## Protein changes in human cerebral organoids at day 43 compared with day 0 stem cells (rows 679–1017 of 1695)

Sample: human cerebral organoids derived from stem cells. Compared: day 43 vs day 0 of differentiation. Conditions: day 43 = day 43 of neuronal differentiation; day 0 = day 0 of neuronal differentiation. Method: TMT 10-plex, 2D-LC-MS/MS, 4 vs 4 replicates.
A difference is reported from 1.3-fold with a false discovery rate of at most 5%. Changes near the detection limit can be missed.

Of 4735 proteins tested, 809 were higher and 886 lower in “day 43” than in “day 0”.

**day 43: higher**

| Gene | Protein name | Fold change | q |
| --- | --- | --- | --- |
| NUMA1 |  | 1.6-fold | 0.001 |
| ATOX1 | Copper transport protein ATOX1 | 1.6-fold | 0.02 |
| SSBP3/SSBP2/SSBP4 | Single-stranded DNA-binding protein 3 | 1.6-fold | 0.01 |
| LDB1 | LIM domain-binding protein 1 | 1.6-fold | 0.005 |
| PEBP1 | Phosphatidylethanolamine-binding protein 1 | 1.6-fold | 0.001 |
| SCAMP5 | Secretory carrier-associated membrane protein 5 | 1.6-fold | 0.005 |
| PDAP1 | 28 kDa heat- and acid-stable phosphoprotein | 1.6-fold | 0.0006 |
| VBP1 | Prefoldin subunit 3 | 1.6-fold | 0.0004 |
| RABEP1 | Rab GTPase-binding effector protein 1 | 1.6-fold | 0.005 |
| PSMD9 | 26S proteasome non-ATPase regulatory subunit 9 | 1.6-fold | 0.02 |
| GLOD4 |  | 1.6-fold | 0.0005 |
| EPS15L1 | Epidermal growth factor receptor substrate 15-like 1 | 1.6-fold | 0.002 |
| COPS5 | COP9 signalosome complex subunit 5 | 1.6-fold | 0.0006 |
| CMPK1 | UMP-CMP kinase | 1.6-fold | 0.0004 |
| CNRIP1 | CB1 cannabinoid receptor-interacting protein 1 | 1.6-fold | 0.008 |
| TIPRL | TIP41-like protein | 1.6-fold | 0.002 |
| COMMD3 | COMM domain-containing protein 3 | 1.6-fold | 0.005 |
| TBCA | Tubulin-specific chaperone A | 1.6-fold | 0.0009 |
| MRAS | Ras-related protein M-Ras | 1.6-fold | 0.01 |
| SFXN3 | Sideroflexin-3 | 1.6-fold | 0.0009 |
| TMPO | Lamina-associated polypeptide 2, isoform alpha | 1.6-fold | 0.02 |
| BACC1 | BPTF-associated chromatin complex component 1 | 1.6-fold | 0.0007 |
| WASF3 | Actin-binding protein WASF3 | 1.6-fold | 0.02 |
| VANGL2 | Vang-like protein 2 | 1.6-fold | 0.002 |
| MFAP2 | Microfibrillar-associated protein 2 | 1.6-fold | 0.01 |
| SARS1 | Serine--tRNA ligase, cytoplasmic | 1.6-fold | 0.0004 |
| GNAQ | Guanine nucleotide-binding protein G(q) subunit alpha | 1.6-fold | 0.0009 |
| CCNY | Cyclin-Y | 1.6-fold | 0.01 |
| NCAN | Neurocan core protein | 1.6-fold | 0.02 |
| GFRA1 | GDNF family receptor alpha-1 | 1.6-fold | 0.005 |
| XPNPEP1 | Xaa-Pro aminopeptidase 1 | 1.6-fold | 0.0006 |
| PFDN6 | Prefoldin subunit 6 | 1.6-fold | 0.0007 |
| RCN1 | Reticulocalbin-1 | 1.6-fold | 0.0003 |
| ARPC1A | Actin-related protein 2/3 complex subunit 1A | 1.6-fold | 0.01 |
| GGCT | Gamma-glutamylcyclotransferase | 1.6-fold | 0.01 |
| TYMS | Thymidylate synthase | 1.6-fold | 0.0007 |
| GYG1 | Glycogenin-1 | 1.6-fold | 0.0005 |
| GPSM2 | G-protein-signaling modulator 2 | 1.6-fold | 0.005 |
| GPSM1 | G-protein-signaling modulator 1 | 1.6-fold | 0.003 |
| WNK2 | Serine/threonine-protein kinase WNK2 | 1.6-fold | 0.03 |
| PHF20L1 | PHD finger protein 20-like protein 1 | 1.6-fold | 0.003 |
| PIGM | GPI alpha-1,4-mannosyltransferase I, catalytic subunit | 1.6-fold | 0.007 |
| PALM | Paralemmin-1 | 1.6-fold | 0.001 |
| SH3BGRL | Adapter SH3BGRL | 1.6-fold | 0.01 |
| RTL8C/RTL8A/RTL8B | Retrotransposon Gag-like protein 8C | 1.6-fold | 0.02 |
| GGH | Gamma-glutamyl hydrolase | 1.6-fold | 0.005 |
| NUTF2 | Nuclear transport factor 2 | 1.6-fold | 0.001 |
| PCMT1 | Protein-L-isoaspartate(D-aspartate) O-methyltransferase | 1.6-fold | 0.0006 |
| USP47 | Ubiquitin carboxyl-terminal hydrolase 47 | 1.6-fold | 0.0005 |
| ADGRL1 | Adhesion G protein-coupled receptor L1 | 1.6-fold | 0.05 |
| RO60 | RNA-binding protein RO60 | 1.6-fold | 0.0005 |
| CRACD | Capping protein-inhibiting regulator of actin dynamics | 1.6-fold | 0.007 |
| LZTFL1 | Leucine zipper transcription factor-like protein 1 | 1.6-fold | 0.004 |
| CHCHD2/CHCHD2P9 | Coiled-coil-helix-coiled-coil-helix domain-containing protein 2 | 1.6-fold | 0.03 |
| SEPTIN5 | Septin-5 | 1.6-fold | 0.003 |
| ESD | S-formylglutathione hydrolase | 1.6-fold | 0.0004 |
| CTNNA2 | Catenin alpha-2 | 1.6-fold | 0.001 |
| FABP7 | Fatty acid-binding protein, brain | 1.6-fold | 0.0005 |
| GDI2 | Rab GDP dissociation inhibitor beta | 1.6-fold | 0.0004 |
| TUBB | Tubulin beta chain | 1.6-fold | 0.0009 |
| MYEF2 | Myelin expression factor 2 | 1.6-fold | 0.0004 |
| ENO1 | Alpha-enolase | 1.6-fold | 0.005 |
| CMBL | Carboxymethylenebutenolidase homolog | 1.6-fold | 0.007 |
| PSMB7 | Proteasome subunit beta type-7 | 1.6-fold | 0.0009 |
| NEGR1 | Neuronal growth regulator 1 | 1.6-fold | 0.003 |
| IFT56 | Intraflagellar transport protein 56 | 1.6-fold | 0.05 |
| PTK2 | Focal adhesion kinase 1 | 1.6-fold | 0.002 |
| LRRC4B | Leucine-rich repeat-containing protein 4B | 1.6-fold | 0.01 |
| CENPV | Centromere protein V | 1.6-fold | 0.0005 |
| IGSF3 | Immunoglobulin superfamily member 3 | 1.6-fold | 0.002 |
| NAGK | N-acetyl-D-glucosamine kinase | 1.6-fold | 0.008 |
| TBCB | Tubulin-folding cofactor B | 1.6-fold | 0.002 |
| PDE6D | Retinal rod rhodopsin-sensitive cGMP 3',5'-cyclic phosphodiesterase subunit delta | 1.6-fold | 0.007 |
| FMR1 | Fragile X messenger ribonucleoprotein 1 | 1.6-fold | 0.001 |
| EPHB2 | Ephrin type-B receptor 2 | 1.6-fold | 0.008 |
| NRXN2 | Neurexin-2 | 1.6-fold | 0.02 |
| MTAP | S-methyl-5'-thioadenosine phosphorylase | 1.6-fold | 0.0008 |
| KLC4 | Kinesin light chain 4 | 1.6-fold | 0.001 |
| GABARAPL2 | Gamma-aminobutyric acid receptor-associated protein-like 2 | 1.6-fold | 0.003 |
| PGD | 6-phosphogluconate dehydrogenase, decarboxylating | 1.6-fold | 0.0004 |
| NOVA1 | RNA-binding protein Nova-1 | 1.6-fold | 0.02 |
| CADPS | Calcium-dependent secretion activator 1 | 1.6-fold | 0.003 |
| SNAP25 | Synaptosomal-associated protein 25 | 1.6-fold | 0.01 |
| RAB9B | Ras-related protein Rab-9B | 1.6-fold | 0.004 |
| PAIP1 | Polyadenylate-binding protein-interacting protein 1 | 1.6-fold | 0.005 |
| PRXL2A | Peroxiredoxin-like 2A | 1.5-fold | 0.0007 |
| PPP3R1 | Calcineurin subunit B type 1 | 1.5-fold | 0.003 |
| UBA2 | SUMO-activating enzyme subunit 2 | 1.5-fold | 0.0006 |
| RPRD1B | Regulation of nuclear pre-mRNA domain-containing protein 1B | 1.5-fold | 0.0007 |
| GLUL | Glutamine synthetase | 1.5-fold | 0.0007 |
| PRKAR2A | cAMP-dependent protein kinase type II-alpha regulatory subunit | 1.5-fold | 0.0007 |
| CAPZB | F-actin-capping protein subunit beta | 1.5-fold | 0.0008 |
| DDR1 | Epithelial discoidin domain-containing receptor 1 | 1.5-fold | 0.002 |
| GSDME | Gasdermin-E | 1.5-fold | 0.02 |
| ACTR10 | Actin-related protein 10 | 1.5-fold | 0.002 |
| KLC2 | Kinesin light chain 2 | 1.5-fold | 0.0009 |
| MTMR1 | Phosphatidylinositol-3-phosphate phosphatase MTMR1 | 1.5-fold | 0.005 |
| ATP2B4 | Plasma membrane calcium-transporting ATPase 4 | 1.5-fold | 0.002 |
| GALC | Galactocerebrosidase | 1.5-fold | 0.005 |
| PLP1 | Myelin proteolipid protein | 1.5-fold | 0.002 |
| COPS6 | COP9 signalosome complex subunit 6 | 1.5-fold | 0.0008 |
| DCTN3 | Dynactin subunit 3 | 1.5-fold | 0.003 |
| TRIM9 | E3 ubiquitin-protein ligase TRIM9 | 1.5-fold | 0.005 |
| ARSA | Arylsulfatase A | 1.5-fold | 0.01 |
| MSI2 | RNA-binding protein Musashi homolog 2 | 1.5-fold | 0.0006 |
| RAB2B | Ras-related protein Rab-2B | 1.5-fold | 0.002 |
| UFM1 | Ubiquitin-fold modifier 1 | 1.5-fold | 0.002 |
| FOXK1 | Forkhead box protein K1 | 1.5-fold | 0.02 |
| KIF21B | Kinesin-like protein KIF21B | 1.5-fold | 0.005 |
| FRMD4A | FERM domain-containing protein 4A | 1.5-fold | 0.03 |
| TMLHE | Trimethyllysine dioxygenase, mitochondrial | 1.5-fold | 0.006 |
| RAB2A | Ras-related protein Rab-2A | 1.5-fold | 0.0004 |
| NUDT16 | U8 snoRNA-decapping enzyme | 1.5-fold | 0.04 |
| HSDL1 | Inactive hydroxysteroid dehydrogenase-like protein 1 | 1.5-fold | 0.001 |
| BRSK1 | Serine/threonine-protein kinase BRSK1 | 1.5-fold | 0.04 |
| ERI3 | ERI1 exoribonuclease 3 | 1.5-fold | 0.006 |
| SRC | Proto-oncogene tyrosine-protein kinase Src | 1.5-fold | 0.0009 |
| HSPA1B/HSPA1A | Heat shock 70 kDa protein 1B | 1.5-fold | 0.0004 |
| ABI2 | Abl interactor 2 | 1.5-fold | 0.0008 |
| DR1 | Protein Dr1 | 1.5-fold | 0.003 |
| PDCD4 | Programmed cell death protein 4 | 1.5-fold | 0.008 |
| NCAM2 | Neural cell adhesion molecule 2 | 1.5-fold | 0.04 |
| PNPLA8 | Calcium-independent phospholipase A2-gamma | 1.5-fold | 0.003 |
| PCDHGB6 | Protocadherin gamma-B6 | 1.5-fold | 0.04 |
| RUFY2 | RUN and FYVE domain-containing protein 2 | 1.5-fold | 0.04 |
| CACNA2D1 | Voltage-dependent calcium channel subunit alpha-2/delta-1 | 1.5-fold | 0.009 |
| KLHL22 | Kelch-like protein 22 | 1.5-fold | 0.03 |
| FHL1 | Four and a half LIM domains protein 1 | 1.5-fold | 0.001 |
| FIBP | Acidic fibroblast growth factor intracellular-binding protein | 1.5-fold | 0.001 |
| DNAJC6 | Auxilin | 1.5-fold | 0.01 |
| GDPD1 | Lysophospholipase D GDPD1 | 1.5-fold | 0.003 |
| NOL4L/NOL4 | Nucleolar protein 4-like | 1.5-fold | 0.04 |
| UBE2V1 | Ubiquitin-conjugating enzyme E2 variant 1 | 1.5-fold | 0.0005 |
| MIF | Macrophage migration inhibitory factor | 1.5-fold | 0.001 |
| LLGL1 | Lethal(2) giant larvae protein homolog 1 | 1.5-fold | 0.0007 |
| TM7SF2 | Delta(14)-sterol reductase TM7SF2 | 1.5-fold | 0.03 |
| KIF1B | Kinesin-like protein KIF1B | 1.5-fold | 0.03 |
| PSMA6 | Proteasome subunit alpha type-6 | 1.5-fold | 0.0004 |
| ATL1 | Atlastin-1 | 1.5-fold | 0.02 |
| HOOK3 | Protein Hook homolog 3 | 1.5-fold | 0.02 |
| EWSR1 | RNA-binding protein EWS | 1.5-fold | 0.002 |
| CD47 | Leukocyte surface antigen CD47 | 1.5-fold | 0.005 |
| HINT3 | Adenosine 5'-monophosphoramidase HINT3 | 1.5-fold | 0.008 |
| CUL5 | Cullin-5 | 1.5-fold | 0.007 |
| MAPT | Microtubule-associated protein tau | 1.5-fold | 0.0008 |
| HGS | Hepatocyte growth factor-regulated tyrosine kinase substrate | 1.5-fold | 0.001 |
| EHD1 | EH domain-containing protein 1 | 1.5-fold | 0.002 |
| CYRIA | CYFIP-related Rac1 interactor A | 1.5-fold | 0.006 |
| PLCD1 | 1-phosphatidylinositol 4,5-bisphosphate phosphodiesterase delta-1 | 1.5-fold | 0.003 |
| HSPG2 | Basement membrane-specific heparan sulfate proteoglycan core protein | 1.5-fold | 0.02 |
| BCAP29 | B-cell receptor-associated protein 29 | 1.5-fold | 0.03 |
| ARFGAP3 | ADP-ribosylation factor GTPase-activating protein 3 | 1.5-fold | 0.05 |
| DCLK1 | Serine/threonine-protein kinase DCLK1 | 1.5-fold | 0.004 |
| MACROH2A2 | Core histone macro-H2A.2 | 1.5-fold | 0.006 |
| PPP5C | Serine/threonine-protein phosphatase 5 | 1.5-fold | 0.005 |
| WDR11 | WD repeat-containing protein 11 | 1.5-fold | 0.04 |
| RASA3 | Ras GTPase-activating protein 3 | 1.5-fold | 0.03 |
| GATD1 | Glutamine amidotransferase-like class 1 domain-containing protein 1 | 1.5-fold | 0.02 |
| PPP1R9B | Neurabin-2 | 1.5-fold | 0.003 |
| RALB | Ras-related protein Ral-B | 1.5-fold | 0.002 |
| ANKMY2 | Ankyrin repeat and MYND domain-containing protein 2 | 1.5-fold | 0.009 |
| HSPA12A | Heat shock 70 kDa protein 12A | 1.5-fold | 0.04 |
| C2CD5 | C2 domain-containing protein 5 | 1.5-fold | 0.01 |
| NEO1 | Neogenin | 1.5-fold | 0.02 |
| LMNB1 | Lamin-B1 | 1.5-fold | 0.004 |
| WDR47 | WD repeat-containing protein 47 | 1.5-fold | 0.02 |
| BAIAP2 | BAR/IMD domain-containing adapter protein 2 | 1.5-fold | 0.009 |
| PRKACA | cAMP-dependent protein kinase catalytic subunit alpha | 1.5-fold | 0.002 |
| LSM14A | Protein LSM14 homolog A | 1.5-fold | 0.004 |

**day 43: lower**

| Symbol | Protein name | Fold change | q |
| --- | --- | --- | --- |
| ATAD3B | ATPase family AAA domain-containing protein 3B | 1.7-fold | 0.002 |
| NLN | Neurolysin, mitochondrial | 1.7-fold | 0.0009 |
| EIF2AK4 | eIF-2-alpha kinase GCN2 | 1.7-fold | 0.02 |
| SLC3A2 | Amino acid transporter heavy chain SLC3A2 | 1.7-fold | 0.0003 |
| CPVL | Probable serine carboxypeptidase CPVL | 1.7-fold | 0.0005 |
| ACACA | Acetyl-CoA carboxylase 1 | 1.7-fold | 0.0002 |
| UBE2G1 | Ubiquitin-conjugating enzyme E2 G1 | 1.7-fold | 0.003 |
| ACSL4 | Long-chain-fatty-acid--CoA ligase 4 | 1.7-fold | 0.0003 |
| INS/INS-IGF2 | Insulin | 1.7-fold | 0.0003 |
| RPL35A | Large ribosomal subunit protein eL33 | 1.7-fold | 0.003 |
| RPL21 | Large ribosomal subunit protein eL21 | 1.7-fold | 0.002 |
| PTRH2 | Peptidyl-tRNA hydrolase 2, mitochondrial | 1.7-fold | 0.001 |
| ZC3HAV1 | Zinc finger CCCH-type antiviral protein 1 | 1.7-fold | 0.04 |
| MRPL49 | Large ribosomal subunit protein mL49 | 1.7-fold | 0.0006 |
| UBIAD1 | UbiA prenyltransferase domain-containing protein 1 | 1.7-fold | 0.04 |
| GFPT1 | Glutamine--fructose-6-phosphate aminotransferase [isomerizing] 1 | 1.7-fold | 0.0005 |
| LMNA | Prelamin-A/C | 1.7-fold | 0.0004 |
| DAZAP1 | DAZ-associated protein 1 | 1.7-fold | 0.0008 |
| NOMO2/NOMO3/NOMO1 | BOS complex subunit NOMO2 | 1.7-fold | 0.0003 |
| RPL13 | Large ribosomal subunit protein eL13 | 1.7-fold | 0.02 |
| TIMM44 | Mitochondrial import inner membrane translocase subunit TIM44 | 1.7-fold | 0.0003 |
| PMM2 | Phosphomannomutase 2 | 1.7-fold | 0.02 |
| DNAJB6 | DnaJ homolog subfamily B member 6 | 1.7-fold | 0.01 |
| RBM28 | RNA-binding protein 28 | 1.7-fold | 0.0005 |
| YME1L1 | ATP-dependent zinc metalloprotease YME1L1 | 1.7-fold | 0.002 |
| ARFGEF1/ARFGEF2 | Brefeldin A-inhibited guanine nucleotide-exchange protein 1 | 1.7-fold | 0.001 |
| NUP153 | Nuclear pore complex protein Nup153 | 1.7-fold | 0.006 |
| RANBP2 | E3 SUMO-protein ligase RanBP2 | 1.7-fold | 0.0002 |
| QRSL1 | Glutamyl-tRNA(Gln) amidotransferase subunit A, mitochondrial | 1.7-fold | 0.02 |
| STC2 | Stanniocalcin-2 | 1.7-fold | 0.05 |
| IGF2R | Cation-independent mannose-6-phosphate receptor | 1.7-fold | 0.002 |
| RPS18 | Small ribosomal subunit protein uS13 | 1.7-fold | 0.003 |
| MAD2L2 | Mitotic spindle assembly checkpoint protein MAD2B | 1.7-fold | 0.003 |
| MCM4 | DNA replication licensing factor MCM4 | 1.7-fold | 0.002 |
| RRP1B | Ribosomal RNA processing protein 1 homolog B | 1.7-fold | 0.002 |
| ZMPSTE24 | CAAX prenyl protease 1 homolog | 1.7-fold | 0.0003 |
| ECT2 | Protein ECT2 | 1.7-fold | 0.01 |
| RPL36 | Large ribosomal subunit protein eL36 | 1.7-fold | 0.01 |
| VCL | Vinculin | 1.7-fold | 0.0005 |
| RPS26/RPS26P11 | Small ribosomal subunit protein eS26 | 1.7-fold | 0.002 |
| PHB1 | Prohibitin 1 | 1.7-fold | 0.0003 |
| MRPL38 | Large ribosomal subunit protein mL38 | 1.7-fold | 0.0006 |
| POLRMT | DNA-directed RNA polymerase, mitochondrial | 1.7-fold | 0.002 |
| ITGB5 | Integrin beta-5 | 1.7-fold | 0.01 |
| ACTN1 | Alpha-actinin-1 | 1.7-fold | 0.0007 |
| GMDS | GDP-mannose 4,6 dehydratase | 1.7-fold | 0.0008 |
| FAM136A | Protein FAM136A | 1.7-fold | 0.02 |
| DUSP23 | Dual specificity protein phosphatase 23 | 1.7-fold | 0.02 |
| GOPC | Golgi-associated PDZ and coiled-coil motif-containing protein | 1.7-fold | 0.002 |
| ICMT | Protein-S-isoprenylcysteine O-methyltransferase | 1.7-fold | 0.02 |
| FBXO2 | F-box only protein 2 | 1.7-fold | 0.02 |
| MRPS7 | Small ribosomal subunit protein uS7m | 1.7-fold | 0.0004 |
| PRMT1 | Protein arginine N-methyltransferase 1 | 1.7-fold | 0.0002 |
| ERCC2 | General transcription and DNA repair factor IIH helicase subunit XPD | 1.7-fold | 0.004 |
| RPL18A | Large ribosomal subunit protein eL20 | 1.7-fold | 0.0003 |
| SRPK1 | SRSF protein kinase 1 | 1.7-fold | 0.005 |
| MOV10 | Helicase MOV-10 | 1.7-fold | 0.04 |
| RPL34 | Large ribosomal subunit protein eL34 | 1.7-fold | 0.01 |
| MRPL10 | Large ribosomal subunit protein uL10m | 1.7-fold | 0.0005 |
| TIMM17B | Mitochondrial import inner membrane translocase subunit Tim17-B | 1.7-fold | 0.001 |
| SLC25A5 | ADP/ATP translocase 2 | 1.7-fold | 0.0003 |
| GFM1 | Elongation factor G, mitochondrial | 1.6-fold | 0.0005 |
| NUP133 | Nuclear pore complex protein Nup133 | 1.6-fold | 0.0009 |
| PDPR | Pyruvate dehydrogenase phosphatase regulatory subunit, mitochondrial | 1.6-fold | 0.0003 |
| ANXA4 | Annexin A4 | 1.6-fold | 0.03 |
| MRPL30 | Large ribosomal subunit protein uL30m | 1.6-fold | 0.003 |
| PEX1 | Peroxisomal ATPase PEX1 | 1.6-fold | 0.003 |
| MAK16 | Protein MAK16 homolog | 1.6-fold | 0.003 |
| ACSL3 | Fatty acid CoA ligase Acsl3 | 1.6-fold | 0.0006 |
| ORC2 | Origin recognition complex subunit 2 | 1.6-fold | 0.03 |
| CLK1 | Dual specificity protein kinase CLK1 | 1.6-fold | 0.02 |
| MGME1 | Mitochondrial genome maintenance exonuclease 1 | 1.6-fold | 0.01 |
| ARMCX1 | Armadillo repeat-containing X-linked protein 1 | 1.6-fold | 0.01 |
| SYNJ2BP | Synaptojanin-2-binding protein | 1.6-fold | 0.0005 |
| RPL28 | Large ribosomal subunit protein eL28 | 1.6-fold | 0.0008 |
| NDUFAB1 | Acyl carrier protein, mitochondrial | 1.6-fold | 0.0005 |
| PAK1IP1 | p21-activated protein kinase-interacting protein 1 | 1.6-fold | 0.006 |
| RPS8 | Small ribosomal subunit protein eS8 | 1.6-fold | 0.003 |
| VPS13D | Intermembrane lipid transfer protein VPS13D | 1.6-fold | 0.04 |
| NDUFAF7 | Protein arginine methyltransferase NDUFAF7, mitochondrial | 1.6-fold | 0.001 |
| CCDC86 | Coiled-coil domain-containing protein 86 | 1.6-fold | 0.008 |
| RPL17 | Large ribosomal subunit protein uL22 | 1.6-fold | 0.0003 |
| PRIM1 | DNA primase small subunit | 1.6-fold | 0.0009 |
| SACM1L | Phosphatidylinositol-3-phosphatase SAC1 | 1.6-fold | 0.0008 |
| FAM98A | Protein FAM98A | 1.6-fold | 0.005 |
| NLE1 | Notchless protein homolog 1 | 1.6-fold | 0.02 |
| MRPS11 | Small ribosomal subunit protein uS11m | 1.6-fold | 0.0006 |
| MRPS22 | Small ribosomal subunit protein mS22 | 1.6-fold | 0.004 |
| CYB5A | Cytochrome b5 | 1.6-fold | 0.0009 |
| MRPS31 | Small ribosomal subunit protein mS31 | 1.6-fold | 0.0009 |
| RPL18 | Large ribosomal subunit protein eL18 | 1.6-fold | 0.005 |
| NCLN | BOS complex subunit NCLN | 1.6-fold | 0.0004 |
| MRPS5 | Small ribosomal subunit protein uS5m | 1.6-fold | 0.02 |
| POLR1C | DNA-directed RNA polymerases I and III subunit RPAC1 | 1.6-fold | 0.004 |
| PDCD11 | Protein RRP5 homolog | 1.6-fold | 0.0007 |
| MRPS16 | Small ribosomal subunit protein bS16m | 1.6-fold | 0.009 |
| FARS2 | Phenylalanine--tRNA ligase, mitochondrial | 1.6-fold | 0.05 |
| NUP43 | Nucleoporin Nup43 | 1.6-fold | 0.02 |
| RSU1 | Ras suppressor protein 1 | 1.6-fold | 0.01 |
| UQCRB | Cytochrome b-c1 complex subunit 7 | 1.6-fold | 0.0003 |
| SPTLC2 | Serine palmitoyltransferase 2 | 1.6-fold | 0.05 |
| DNAJC3 | DnaJ homolog subfamily C member 3 | 1.6-fold | 0.0006 |
| HSP90B1 | Endoplasmin | 1.6-fold | 0.001 |
| RPL7 | Large ribosomal subunit protein uL30 | 1.6-fold | 0.0008 |
| POLR3B | DNA-directed RNA polymerase III subunit RPC2 | 1.6-fold | 0.008 |
| GATC | Glutamyl-tRNA(Gln) amidotransferase subunit C, mitochondrial | 1.6-fold | 0.004 |
| MRPL43 | Large ribosomal subunit protein mL43 | 1.6-fold | 0.008 |
| ATL3 | Atlastin-3 | 1.6-fold | 0.001 |
| SMARCD2 | SWI/SNF-related matrix-associated actin-dependent regulator of chromatin subfamily D member 2 | 1.6-fold | 0.01 |
| MRPL15 | Large ribosomal subunit protein uL15m | 1.6-fold | 0.0004 |
| SLC25A6 | ADP/ATP translocase 3 | 1.6-fold | 0.0003 |
| PPIC | Peptidyl-prolyl cis-trans isomerase C | 1.6-fold | 0.04 |
| RPS3A | Small ribosomal subunit protein eS1 | 1.6-fold | 0.0007 |
| ARFGAP2 | ADP-ribosylation factor GTPase-activating protein 2 | 1.6-fold | 0.02 |
| DBT | Lipoamide acyltransferase component of branched-chain alpha-keto acid dehydrogenase complex, mitochondrial | 1.6-fold | 0.0004 |
| RPL3 | Large ribosomal subunit protein uL3 | 1.6-fold | 0.002 |
| CDKAL1 | Threonylcarbamoyladenosine tRNA methylthiotransferase | 1.6-fold | 0.03 |
| SMARCC1 | SWI/SNF complex subunit SMARCC1 | 1.6-fold | 0.007 |
| DDX3X | ATP-dependent RNA helicase DDX3X | 1.6-fold | 0.0005 |
| SSBP1 | Single-stranded DNA-binding protein, mitochondrial | 1.6-fold | 0.0006 |
| KRR1 | KRR1 small subunit processome component homolog | 1.6-fold | 0.004 |
| TDP1 | Tyrosyl-DNA phosphodiesterase 1 | 1.6-fold | 0.02 |
| RPL31 | Large ribosomal subunit protein eL31 | 1.6-fold | 0.002 |
| AATF | Protein AATF | 1.6-fold | 0.03 |
| CCDC47 | PAT complex subunit CCDC47 | 1.6-fold | 0.0007 |
| PPIB | Peptidyl-prolyl cis-trans isomerase B | 1.6-fold | 0.0004 |
| LIPA | Lysosomal acid lipase/cholesteryl ester hydrolase | 1.6-fold | 0.002 |
| APLP2 | Amyloid beta precursor like protein 2 | 1.6-fold | 0.003 |
| CRTAP | Cartilage-associated protein | 1.6-fold | 0.0009 |
| MCM2 | DNA replication licensing factor MCM2 | 1.6-fold | 0.009 |
| RNGTT | mRNA-capping enzyme | 1.6-fold | 0.009 |
| PNO1 | RNA-binding protein PNO1 | 1.6-fold | 0.005 |
| GTF2E1 | General transcription factor IIE subunit 1 | 1.6-fold | 0.005 |
| UBP1 | Upstream-binding protein 1 | 1.6-fold | 0.005 |
| MRPL32 | Large ribosomal subunit protein bL32m | 1.6-fold | 0.01 |
| TOMM34 | Mitochondrial import receptor subunit TOM34 | 1.6-fold | 0.001 |
| RPL4 | Large ribosomal subunit protein uL4 | 1.6-fold | 0.001 |
| TAGLN2 | Transgelin-2 | 1.6-fold | 0.001 |
| RPL14 | Large ribosomal subunit protein eL14 | 1.6-fold | 0.004 |
| PWP1 | Periodic tryptophan protein 1 homolog | 1.6-fold | 0.004 |
| BMS1 | Ribosome biogenesis protein BMS1 homolog | 1.6-fold | 0.01 |
| RBM19 | Probable RNA-binding protein 19 | 1.6-fold | 0.003 |
| FANCI | Fanconi anemia group I protein | 1.6-fold | 0.006 |
| RRM2 | Ribonucleoside-diphosphate reductase subunit M2 | 1.6-fold | 0.03 |
| NDUFS6 | NADH dehydrogenase [ubiquinone] iron-sulfur protein 6, mitochondrial | 1.6-fold | 0.0006 |
| MRPL4 | Large ribosomal subunit protein uL4m | 1.6-fold | 0.0008 |
| CALD1 | Caldesmon 1 | 1.6-fold | 0.004 |
| ITGA6 | Integrin alpha-6 | 1.6-fold | 0.006 |
| CIAO1 | Probable cytosolic iron-sulfur protein assembly protein CIAO1 | 1.6-fold | 0.03 |
| ACLY | ATP-citrate synthase | 1.6-fold | 0.0005 |
| GADD45GIP1 | Large ribosomal subunit protein mL64 | 1.6-fold | 0.001 |
| L2HGDH | L-2-hydroxyglutarate dehydrogenase, mitochondrial | 1.6-fold | 0.002 |
| TMX1 | Thioredoxin-related transmembrane protein 1 | 1.6-fold | 0.004 |
| CIT | Citron Rho-interacting kinase | 1.6-fold | 0.009 |
| RPL32 | Large ribosomal subunit protein eL32 | 1.6-fold | 0.0005 |
| MRPL19 | Large ribosomal subunit protein bL19m | 1.6-fold | 0.002 |
| NUP35 | Nucleoporin NUP35 | 1.6-fold | 0.005 |
| RPS15 | Small ribosomal subunit protein uS19 | 1.6-fold | 0.005 |
| SDF2L1 | Stromal cell-derived factor 2-like protein 1 | 1.6-fold | 0.02 |
| EIF4A1 | Eukaryotic initiation factor 4A-I | 1.6-fold | 0.0004 |
| LACTB | Serine beta-lactamase-like protein LACTB, mitochondrial | 1.6-fold | 0.02 |
| SSR1 | Translocon-associated protein subunit alpha | 1.6-fold | 0.002 |
| FLOT1 | Flotillin-1 | 1.6-fold | 0.05 |
| PDHX | Pyruvate dehydrogenase protein X component, mitochondrial | 1.6-fold | 0.006 |
| CDC23 | Cell division cycle protein 23 homolog | 1.6-fold | 0.003 |
| CDK5RAP1 | Mitochondrial tRNA methylthiotransferase CDK5RAP1 | 1.6-fold | 0.03 |
| NOL10 | Nucleolar protein 10 | 1.6-fold | 0.009 |
| NUMB | Protein numb homolog | 1.6-fold | 0.01 |
| DAP3 | Small ribosomal subunit protein mS29 | 1.6-fold | 0.0006 |
| RRBP1 | Ribosome-binding protein 1 | 1.6-fold | 0.0009 |